## CG17556-RA – CG3678, isoform A, Drosophila melanogaster

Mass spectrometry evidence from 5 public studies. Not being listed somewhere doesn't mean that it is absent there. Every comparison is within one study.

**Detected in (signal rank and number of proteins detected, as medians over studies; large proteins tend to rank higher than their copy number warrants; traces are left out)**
* S2R+ cells  #1100 of 4200 (1 study)
* midgut  #1100 of 2400 (1 study)
* head  #1800 of 5300 (1 study)

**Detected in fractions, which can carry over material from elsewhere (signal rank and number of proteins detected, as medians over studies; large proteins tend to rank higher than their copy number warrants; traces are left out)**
* embryo, nucleus  #360 of 3600 (1 study)
* L2-4 cells, membranes  #500 of 3900 (1 study)
* L2-4 cells, soluble nuclear extract  #520 of 3800 (1 study)
* L2-4 cells, final pellet  #540 of 3300 (1 study)
* L2-4 cells, chromatin  #710 of 3400 (1 study)
* L2-4 cells, cytoplasm  #950 of 3300 (1 study)